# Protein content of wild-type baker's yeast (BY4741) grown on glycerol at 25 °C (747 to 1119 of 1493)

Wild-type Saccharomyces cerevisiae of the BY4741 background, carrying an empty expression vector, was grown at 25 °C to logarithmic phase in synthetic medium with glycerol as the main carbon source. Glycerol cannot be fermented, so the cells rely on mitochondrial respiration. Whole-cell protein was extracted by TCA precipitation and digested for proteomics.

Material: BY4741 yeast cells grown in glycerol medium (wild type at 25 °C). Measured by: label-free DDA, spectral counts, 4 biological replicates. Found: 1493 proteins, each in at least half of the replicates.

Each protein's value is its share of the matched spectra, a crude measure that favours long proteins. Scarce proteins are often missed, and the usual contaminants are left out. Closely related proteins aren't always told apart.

• DBP3 ATP-dependent RNA helicase DBP3  0.033%
• TIM44 Mitochondrial import inner membrane translocase subunit TIM44  0.033%
• PNP1 Purine nucleoside phosphorylase  0.033%
• BUR6 Negative cofactor 2 complex subunit alpha  0.031%
• MRPL19 Large ribosomal subunit protein uL11m  0.031%
• RPT6 26S proteasome regulatory subunit 8 homolog  0.031%
• SCP1 Transgelin  0.031%
• YOR131C Uncharacterized hydrolase YOR131C  0.031%
• LAP3 Cysteine proteinase 1, mitochondrial  0.03%
• YRB2 Ran-specific GTPase-activating protein 2  0.03%
• HAP2 Transcriptional activator HAP2  0.03%
• DAP1 Damage response protein 1  0.03%
• OM14 Mitochondrial outer membrane protein OM14  0.03%
• RVS161 Reduced viability upon starvation protein 161  0.03%
• ARX1 Probable metalloprotease ARX1  0.03%
• TOS1 Probable circularly permuted 1,3-beta-glucanase TOS1  0.03%
• MRP21 Small ribosomal subunit protein bS21m  0.03%
• MDM38 Mitochondrial distribution and morphology protein 38  0.03%
• SCW10 Probable family 17 glucosidase SCW10  0.03%
• MIC26 MICOS subunit MIC26  0.03%
• RPO26 DNA-directed RNA polymerases I, II, and III subunit RPABC2  0.03%
• HEM2 Delta-aminolevulinic acid dehydratase  0.03%
• TPS1 Alpha,alpha-trehalose-phosphate synthase [UDP-forming] 56 kDa subunit  0.03%
• DOG2/DOG1 2-deoxyglucose-6-phosphate phosphatase 2  0.03%
• YPR172W Pyridoxamine 5'-phosphate oxidase homolog  0.03%
• MRT4 Ribosome assembly factor MRT4  0.03%
• YJL218W Putative acetyltransferase YJL218W  0.03%
• RRF1 Ribosome-recycling factor, mitochondrial  0.03%
• YJL068C S-formylglutathione hydrolase  0.03%
• PET123 Small ribosomal subunit protein mS26  0.03%
• PIN4 RNA-binding protein PIN4  0.03%
• UBC13 Ubiquitin-conjugating enzyme E2 13  0.03%
• COX19 Cytochrome c oxidase assembly protein COX19  0.03%
• ARF1 ADP-ribosylation factor 1  0.03%
• RPL3 Large ribosomal subunit protein uL3  0.03%
• SHB17 Sedoheptulose 1,7-bisphosphatase  0.03%
• COX9 Cytochrome c oxidase subunit 9, mitochondrial  0.03%
• MIC12 MICOS complex subunit MIC12  0.03%
• NIP7 60S ribosome subunit biogenesis protein NIP7  0.03%
• CSA1 CDC5 pindle pole body anchor protein 1  0.03%
• TOM20 Mitochondrial import receptor subunit TOM20  0.03%
• HXT7/HXT13/HXT16/… High-affinity hexose transporter HXT7  0.03%
• AYR1 NADPH-dependent 1-acyldihydroxyacetone phosphate reductase  0.03%
• YJU3 Monoglyceride lipase  0.03%
• SUB1 RNA polymerase II transcriptional coactivator SUB1  0.03%
• IDI1 Isopentenyl-diphosphate delta-isomerase  0.03%
• YKT6 Synaptobrevin homolog YKT6  0.028%
• TAF12 SAGA complex/transcription factor TFIID complex subunit TAF12  0.028%
• GLN4 Glutamine--tRNA ligase  0.028%
• RGI1 Respiratory growth induced protein 1  0.028%
• NAS6 Probable 26S proteasome regulatory subunit p28  0.028%
• SMI1 Cell wall assembly regulator SMI1  0.027%
• MES1 Methionine--tRNA ligase, cytoplasmic  0.027%
• MRPL3 Large ribosomal subunit protein mL44  0.027%
• PRE3 Proteasome subunit beta type-1  0.027%
• MRI1 Methylthioribose-1-phosphate isomerase  0.027%
• RPS21A Small ribosomal subunit protein eS21A  0.027%
• TRM112 Multifunctional methyltransferase subunit TRM112  0.027%
• MRPL38 Large ribosomal subunit protein uL14m  0.027%
• YNL247W Cysteine--tRNA ligase  0.027%
• SMY2 Protein SMY2  0.027%
• DDP1 Diphosphoinositol polyphosphate phosphohydrolase DDP1  0.027%
• VRP1 Verprolin  0.027%
• YHR138C Uncharacterized protein YHR138C  0.027%
• MIC27 MICOS complex subunit MIC27  0.027%
• ABP140 tRNA(Thr) (cytosine(32)-N(3))-methyltransferase  0.027%
• FSH2 Family of serine hydrolases 2  0.027%
• NUG1 Nuclear GTP-binding protein NUG1  0.027%
• IES4 Ino eighty subunit 4  0.027%
• DUO1 DASH complex subunit DUO1  0.027%
• MAS1 Mitochondrial-processing peptidase subunit beta  0.027%
• CBP4 Assembly factor CBP4  0.027%
• MRP1 Small ribosomal subunit protein mS43  0.027%
• MRPL50 Large ribosomal subunit protein bL9m  0.027%
• CMC1 COX assembly mitochondrial protein  0.027%
• LSM6 LSM complex subunit LSM6  0.027%
• MPD1 Protein disulfide-isomerase MPD1  0.027%
• NBA1 Protein NBA1  0.027%
• END3 Actin cytoskeleton-regulatory complex protein END3  0.027%
• FSF1 Sideroflexin FSF1  0.027%
• APT1 Adenine phosphoribosyltransferase 1  0.027%
• MRPL27 Large ribosomal subunit protein mL41  0.027%
• MOT3 Transcriptional activator/repressor MOT3  0.027%
• MRPS9 Small ribosomal subunit protein uS9m  0.027%
• BDH1 (R,R)-butanediol dehydrogenase  0.027%
• SRP21 Signal recognition particle subunit SRP21  0.027%
• FAS2 Fatty acid synthase subunit alpha  0.027%, found in 3 of 4
• BIO2 Biotin synthase, mitochondrial  0.027%
• SNZ3 Probable pyridoxal 5'-phosphate synthase subunit SNZ3  0.027%
• TMA16 Translation machinery-associated protein 16  0.027%
• RPC31 DNA-directed RNA polymerase III subunit RPC7  0.027%
• IMG2 Large ribosomal subunit protein mL49  0.027%
• YIL002W-A Uncharacterized protein YIL002W-A  0.027%
• TRX3 Thioredoxin-3, mitochondrial  0.027%
• SLF1 Protein SLF1  0.024%
• ALD5 Aldehyde dehydrogenase 5, mitochondrial  0.024%
• TPS3/TSL1 Trehalose synthase complex regulatory subunit TPS3  0.024%
• EHD3 Small ribosomal subunit protein mS47  0.024%
• DAD3 DASH complex subunit DAD3  0.024%
• MDM35 Mitochondrial distribution and morphology protein 35  0.024%
• YOR020W-A Uncharacterized protein YOR020W-A  0.024%
• NCE103 Carbonic anhydrase  0.024%
• ACF4 Assembly-complementing factor 4  0.024%
• RPC11 DNA-directed RNA polymerase III subunit RPC10  0.024%
• YFH1 Frataxin homolog, mitochondrial  0.024%
• RSM10 Small ribosomal subunit protein uS10m  0.024%
• NAP1 Nucleosome assembly protein  0.024%
• MRPL10 Large ribosomal subunit protein uL15m  0.024%
• SMD1 Small nuclear ribonucleoprotein Sm D1  0.024%
• AIM3 Altered inheritance of mitochondria protein 3  0.024%
• DUT1 Deoxyuridine 5'-triphosphate nucleotidohydrolase  0.024%
• MOT2 General negative regulator of transcription subunit 4  0.024%
• TIM50 Mitochondrial import inner membrane translocase subunit TIM50  0.024%
• NUP100 Nucleoporin NUP100/NSP100  0.024%
• KRE6 Beta-glucan synthesis-associated protein KRE6  0.024%
• IES5 Ino eighty subunit 5  0.024%
• MRPL28 Large ribosomal subunit protein mL40  0.024%
• HTS1 Histidine--tRNA ligase, mitochondrial  0.024%
• CHZ1 Histone H2A.Z-specific chaperone CHZ1  0.024%
• VMA8 V-type proton ATPase subunit D  0.024%
• IMG1 Large ribosomal subunit protein bL19m  0.024%
• PYC1 Pyruvate carboxylase 1  0.024%
• MSS51 Protein MSS51, mitochondrial  0.024%
• REP2 Partitioning protein REP2  0.024%
• MRPL49 Large ribosomal subunit protein bL21m  0.024%
• RIB4 6,7-dimethyl-8-ribityllumazine synthase  0.024%
• GTT1 Glutathione S-transferase 1  0.024%
• TMA22 Translation machinery-associated protein 22  0.024%
• UBC7 Ubiquitin-conjugating enzyme E2 7  0.024%
• TAF10 SAGA complex/transcription factor TFIID complex subunit TAF10  0.024%
• NPT1 Nicotinate phosphoribosyltransferase  0.024%
• DSE4 Glucan endo-1,3-beta-D-glucosidase 1  0.024%
• ATP18 ATP synthase subunit J, mitochondrial  0.024%
• LSM12 Protein LSM12  0.024%
• MRPL17 Large ribosomal subunit protein mL46  0.024%
• MRPL15 Large ribosomal subunit protein mL57  0.024%
• MRPL23 Large ribosomal subunit protein uL13m  0.024%
• YGP1 Protein YGP1  0.024%
• FBP1 Fructose-1,6-bisphosphatase  0.024%, found in 2 of 4
• SUP35 Eukaryotic peptide chain release factor GTP-binding subunit  0.024%, found in 3 of 4
• ADE2 Phosphoribosylaminoimidazole carboxylase  0.024%, found in 3 of 4
• MRPL51 Large ribosomal subunit protein mL43  0.024%
• RSM19 Small ribosomal subunit protein uS19m  0.024%
• PEX14 Peroxisomal membrane protein PEX14  0.024%
• RPL43A/RPL43B Large ribosomal subunit protein eL43A  0.024%
• BNI5 Bud neck protein 5  0.024%
• CAT2 Carnitine O-acetyltransferase, mitochondrial  0.022%, found in 3 of 4
• YLR361C-A Uncharacterized protein YLR361C-A  0.021%
• GRE1 Protein GRE1  0.021%
• IES6 Chromatin-remodeling complex subunit IES6  0.021%
• PIB2 Glutamine sensor PIB2  0.021%
• ISU1 Iron sulfur cluster assembly protein 1, mitochondrial  0.021%
• CNS1 Hsp70/Hsp90 co-chaperone CNS1  0.021%
• YJR096W Uncharacterized oxidoreductase YJR096W  0.021%
• SML1 Ribonucleotide reductase inhibitor protein SML1  0.021%
• REE1 Regulation of enolase protein 1  0.021%
• MRPS28 Small ribosomal subunit protein uS15m  0.021%
• UGA1 4-aminobutyrate aminotransferase  0.021%, found in 3 of 4
• PSG1 PMA1 stabilization in the Golgi protein 1  0.021%
• RPS1B Small ribosomal subunit protein eS1B  0.021%
• VMA7 V-type proton ATPase subunit F  0.021%
• POS5 NADH kinase POS5, mitochondrial  0.021%
• RTT103 Regulator of Ty1 transposition protein 103  0.021%
• RVB1 RuvB-like protein 1  0.021%
• SOL1 6-phosphogluconolactonase-like protein 1  0.021%
• YIR035C Uncharacterized oxidoreductase YIR035C  0.021%
• YPL067C Uncharacterized protein YPL067C  0.021%
• YKR070W Mitochondrial hydrolase YKR070W  0.021%
• NUP57 Nucleoporin NUP57  0.021%
• TOM5 Mitochondrial import receptor subunit TOM5  0.021%
• YPR010C-A UPF0495 protein YPR010C-A  0.021%
• JAC1 J-type co-chaperone JAC1, mitochondrial  0.021%
• SRX1 Sulfiredoxin  0.021%
• RVS167 Reduced viability upon starvation protein 167  0.021%
• STB1 Protein STB1  0.021%
• MRPS8 Small ribosomal subunit protein uS8m  0.021%
• LTP1 Low molecular weight phosphotyrosine protein phosphatase  0.021%
• YLR118C Acyl-protein thioesterase 1  0.021%
• MAP2 Methionine aminopeptidase 2  0.021%
• BMH2 Protein BMH2  0.021%
• RPP1A Large ribosomal subunit protein P1A  0.021%
• AIM24 Altered inheritance of mitochondria protein 24, mitochondrial  0.021%
• CCT3 T-complex protein 1 subunit gamma  0.021%, found in 3 of 4
• MRPL35 Large ribosomal subunit protein mL38  0.021%
• ISA2 Iron-sulfur assembly protein 2  0.021%
• ATG42 Vacuolar serine-type carboxypeptidase ATG42  0.021%
• TRP1 N-(5'-phosphoribosyl)anthranilate isomerase  0.021%
• MRPL37 Large ribosomal subunit protein mL54  0.021%
• AGE2 ADP-ribosylation factor GTPase-activating protein effector protein 2  0.021%
• HEM3 Porphobilinogen deaminase  0.021%
• FAP7 Adenylate kinase isoenzyme 6 homolog FAP7  0.021%
• CDS1 Phosphatidate cytidylyltransferase  0.021%, found in 3 of 4
• ATG8 Autophagy-related protein 8  0.021%
• ISF1 Increasing suppression factor 1  0.021%
• RPL33B Large ribosomal subunit protein eL33B  0.021%
• BUD21 U3 small nucleolar RNA-associated protein 16  0.021%
• ABF1 ARS-binding factor 1  0.021%
• SSO2 Protein SSO2  0.021%
• IDP2 Isocitrate dehydrogenase [NADP] cytoplasmic  0.021%, found in 3 of 4
• PDH1 Probable 2-methylcitrate dehydratase  0.021%
• COA4 Cytochrome oxidase assembly factor 4  0.021%
• CYC3 Holocytochrome-c synthase  0.021%
• ASM4 Nucleoporin ASM4  0.021%
• RSM27 Small ribosomal subunit protein mS33  0.021%
• ARG5,6 Protein ARG5,6, mitochondrial  0.021%
• CPR2 Peptidyl-prolyl cis-trans isomerase B  0.021%
• ASP1 L-asparaginase 1  0.021%
• SFC1 Succinate/fumarate mitochondrial transporter  0.019%, found in 2 of 4
• NOP56 Nucleolar protein 56  0.018%
• MAM3 Protein MAM3  0.018%
• NNR1 NAD(P)H-hydrate epimerase  0.018%
• CDC21 Thymidylate synthase  0.018%
• RPB8 DNA-directed RNA polymerases I, II, and III subunit RPABC3  0.018%
• ACP1 Acyl carrier protein, mitochondrial  0.018%
• PAM17 Presequence translocated-associated motor subunit PAM17, mitochondrial  0.018%
• TOM7 Mitochondrial import receptor subunit TOM7  0.018%
• NNT1 Protein N-terminal and lysine N-methyltransferase EFM7  0.018%
• ARG1 Argininosuccinate synthase  0.018%
• PTC5 [Pyruvate dehydrogenase [acetyl-transferring]]-phosphatase 1, mitochondrial  0.018%
• SFA1 S-(hydroxymethyl)glutathione dehydrogenase  0.018%
• TIM54 Mitochondrial import inner membrane translocase subunit TIM54  0.018%
• COX23 Cytochrome c oxidase-assembly factor COX23, mitochondrial  0.018%
• COQ11 MIOREX complex component 2  0.018%
• SDH6 Succinate dehydrogenase assembly factor 1, mitochondrial  0.018%
• DID4 DOA4-independent degradation protein 4  0.018%
• URA7 CTP synthase 1  0.018%
• UTH1 Probable secreted beta-glucosidase UTH1  0.018%
• SAR1 Small COPII coat GTPase SAR1  0.018%
• RPL31B Large ribosomal subunit protein eL31B  0.018%
• RPL17B Large ribosomal subunit protein uL22B  0.018%
• CBC2 Nuclear cap-binding protein subunit 2  0.018%
• COA3 Cytochrome c oxidase assembly factor 3, mitochondrial  0.018%
• GAS3 Probable 1,3-beta-glucanosyltransferase GAS3  0.018%
• MRPL25 Large ribosomal subunit protein mL59  0.018%
• COA6 Cytochrome c oxidase assembly factor 6  0.018%
• OTU2 OTU domain-containing protein 2  0.018%
• YFR016C Uncharacterized protein YFR016C  0.018%
• FPR4 FK506-binding protein 4  0.018%
• PRS5 Ribose-phosphate pyrophosphokinase 5  0.018%
• RPB5 DNA-directed RNA polymerases I, II, and III subunit RPABC1  0.018%
• YGK1 5'-deoxynucleotidase YGK1  0.018%
• PRE1 Proteasome subunit beta type-4  0.018%
• PUP3 Proteasome subunit beta type-3  0.018%
• RPB10 DNA-directed RNA polymerases I, II, and III subunit RPABC5  0.018%
• PAI3 Protease A inhibitor 3  0.018%
• WHI3 Protein WHI3  0.018%
• FSH3 Family of serine hydrolases 3  0.018%
• HTL1 High temperature lethal protein 1  0.018%
• PHO13 4-nitrophenylphosphatase  0.018%
• SAP30 Transcriptional regulatory protein SAP30  0.018%
• SMD3 Small nuclear ribonucleoprotein Sm D3  0.018%
• YMC1 Mitochondrial glycine transporter YMC1  0.018%
• GAL2 Galactose transporter  0.018%
• LSO2 Protein LSO2  0.018%
• OPI10 Protein OPI10  0.018%
• RPL21B Large ribosomal subunit protein eL21B  0.018%
• VPS60 Vacuolar protein-sorting-associated protein 60  0.018%
• SSB1 Ribosome-associated molecular chaperone SSB1  0.018%
• MRPL44 Large ribosomal subunit protein mL53  0.018%
• SDS24 Protein SDS24  0.018%
• HMO1 High mobility group protein 1  0.018%
• RPL26B Large ribosomal subunit protein uL24B  0.018%
• RPL36A Large ribosomal subunit protein eL36A  0.018%
• CDC36 General negative regulator of transcription subunit 2  0.018%
• RSM18 Small ribosomal subunit protein bS18m  0.018%
• OSH6 Oxysterol-binding protein homolog 6  0.018%
• SLX9 Ribosome biogenesis protein SLX9  0.018%
• SDC1 COMPASS component SDC1  0.018%
• FMP10 Uncharacterized mitochondrial membrane protein FMP10  0.018%
• RSM26 Small ribosomal subunit protein mS42  0.018%
• CUB1 Cu(2+) suppressing and bleomycin sensitive protein 1  0.018%
• ADE13 Adenylosuccinate lyase  0.018%, found in 3 of 4
• COX2 Cytochrome c oxidase subunit 2  0.018%
• TY1A-OL Transposon Ty1-OL Gag polyprotein  0.018%
• ODC1 Mitochondrial 2-oxodicarboxylate carrier 1  0.018%, found in 3 of 4
• VFA1 VPS4-associated protein 1  0.018%
• YGR054W Eukaryotic translation initiation factor 2A  0.018%
• CYC8 General transcriptional corepressor CYC8  0.018%, found in 3 of 4
• CUE1 Coupling of ubiquitin conjugation to ER degradation protein 1  0.018%
• RNA15 mRNA 3'-end-processing protein RNA15  0.018%
• IXR1 Intrastrand cross-link recognition protein  0.018%
• PET117 Protein PET117, mitochondrial  0.018%
• RPS29B Small ribosomal subunit protein uS14B  0.018%
• HTZ1 Histone H2A.Z  0.018%
• YGL041W-A Uncharacterized protein YGL041W-A, mitochondrial  0.018%
• VPS4 Vacuolar protein sorting-associated protein 4  0.018%
• RPT4 26S proteasome subunit RPT4  0.018%
• LIP5 Lipoyl synthase, mitochondrial  0.018%
• MLF3 Protein MLF3  0.018%
• BUD20 Bud site selection protein 20  0.018%
• CSL4 Exosome complex component CSL4  0.018%
• MAE1 NAD-dependent malic enzyme, mitochondrial  0.015%
• HIS4 Histidine biosynthesis trifunctional protein  0.015%, found in 3 of 4
• MSW1 Tryptophan--tRNA ligase, mitochondrial  0.015%
• TES1 Peroxisomal acyl-coenzyme A thioester hydrolase 1  0.015%
• CST6 ATF/CREB activator 2  0.015%
• MRP51 Small ribosomal subunit protein bS1m  0.015%
• VPS51 Vacuolar protein sorting-associated protein 51  0.015%
• RPA43 DNA-directed RNA polymerase I subunit RPA43  0.015%
• NAB3 Nuclear polyadenylated RNA-binding protein 3  0.015%
• VAR1 Small ribosomal subunit protein uS3m  0.015%
• PUP1 Proteasome subunit beta type-2  0.015%
• SNX3 Sorting nexin-3  0.015%
• NUP1 Nucleoporin NUP1  0.015%
• DIG1 Down-regulator of invasive growth 1  0.015%
• SNF6 Transcription regulatory protein SNF6  0.015%
• RPN13 26S proteasome regulatory subunit RPN13  0.015%
• ATP12 Protein ATP12, mitochondrial  0.015%
• NAM9 Small ribosomal subunit protein uS4m  0.015%
• STF1 F(1)-ATPase inhibitor STF1, mitochondrial  0.015%, found in 3 of 4
• GPX2 Glutathione peroxidase-like peroxiredoxin 2  0.015%
• GLC7 Serine/threonine-protein phosphatase PP1-2  0.015%, found in 3 of 4
• VAM7 Vacuolar morphogenesis protein 7  0.015%
• PUF3 mRNA-binding protein PUF3  0.015%
• NFS1 Cysteine desulfurase, mitochondrial  0.015%
• RPL34B/RPL34A Large ribosomal subunit protein eL34B  0.015%
• HSP150/PIR5/PIR3 Cell wall mannoprotein HSP150  0.015%
• RPL9B Large ribosomal subunit protein uL6B  0.015%
• RPL22B Large ribosomal subunit protein eL22B  0.015%
• TCO89 Target of rapamycin complex 1 subunit TCO89  0.015%
• ENT3 Epsin-3  0.015%
• YGR021W Probable transcriptional regulatory protein HAH1  0.015%
• RPL37A Large ribosomal subunit protein eL37A  0.015%
• IRC24 Benzil reductase ((S)-benzoin forming) IRC24  0.015%
• ACC1 Acetyl-CoA carboxylase  0.015%, found in 3 of 4
• YDR381C-A Uncharacterized mitochondrial outer membrane protein YDR381C-A  0.015%
• CYT2 Holocytochrome-c1 synthase  0.015%
• SRN2 Protein SRN2  0.015%
• LRP1 Exosome complex protein LRP1  0.015%
• NPL6 Chromatin structure-remodeling complex subunit RSC7  0.015%
• LCL2 Long chronological lifespan protein 2  0.015%
• MZM1 Mitochondrial zinc maintenance protein 1, mitochondrial  0.015%
• ADI1 Acireductone dioxygenase  0.015%
• RPL15A/RPL15B Large ribosomal subunit protein eL15A  0.015%
• PHD1/SOK2 Putative transcription factor PHD1  0.015%
• RTN2 Reticulon-like protein 2  0.015%
• PCS60 Oxalate--CoA ligase  0.015%, found in 3 of 4
• CSE2 Mediator of RNA polymerase II transcription subunit 9  0.015%
• CAF20 Cap-associated protein CAF20  0.015%
• RSP5 E3 ubiquitin-protein ligase RSP5  0.015%
• OYE3 NADPH dehydrogenase 3  0.015%, found in 3 of 4
• DOS2 Protein DOS2  0.015%
• RPC37 DNA-directed RNA polymerase III subunit RPC5  0.015%
• YPL229W Uncharacterized protein YPL229W  0.015%
• PHO3 Constitutive acid phosphatase  0.015%
• IST2 Increased sodium tolerance protein 2  0.015%
• SAN1 Protein SAN1  0.015%
• SWI3 SWI/SNF complex subunit SWI3  0.015%
• NOP13 Nucleolar protein 13  0.015%
• CPA2 Carbamoyl phosphate synthase arginine-specific large chain  0.015%
• REX2 Oligoribonuclease, mitochondrial  0.015%
• CYB2 L-lactate dehydrogenase (cytochrome)  0.015%
• SMD2 Small nuclear ribonucleoprotein Sm D2  0.015%
• YPL225W Protein PBDC1 homolog  0.015%
• HUA1 Proline-rich protein HUA1  0.015%
• PPA2 Inorganic pyrophosphatase, mitochondrial  0.015%
• TDA10 Probable ATP-dependent kinase TDA10  0.015%
• RFA3 Replication factor A protein 3  0.015%
• HSK3 DASH complex subunit HSK3  0.015%
• TY1A-DR4/TY1A-A/TY1A-PR1/… Transposon Ty1-DR4 Gag polyprotein  0.015%
• BIO4 Dethiobiotin synthetase  0.015%, found in 2 of 4
• TRM9 tRNA (carboxymethyluridine(34)-5-O)-methyltransferase  0.015%
• SHE3 SWI5-dependent HO expression protein 3  0.015%, found in 3 of 4
• MRP17 Small ribosomal subunit protein bS6m  0.015%
• CHS5 Chitin biosynthesis protein CHS5  0.015%
• BUD13 Pre-mRNA-splicing factor CWC26  0.015%
• OSH7 Oxysterol-binding protein homolog 7  0.015%, found in 3 of 4
• VMA13 V-type proton ATPase subunit H  0.012%, found in 3 of 4
• PRS3 Ribose-phosphate pyrophosphokinase 3  0.012%, found in 3 of 4
• CMC2 COX assembly mitochondrial protein 2  0.012%
• RPD3 Histone deacetylase RPD3  0.012%
• SUP45 Eukaryotic peptide chain release factor subunit 1  0.012%
• YME1 Mitochondrial inner membrane i-AAA protease supercomplex subunit YME1  0.012%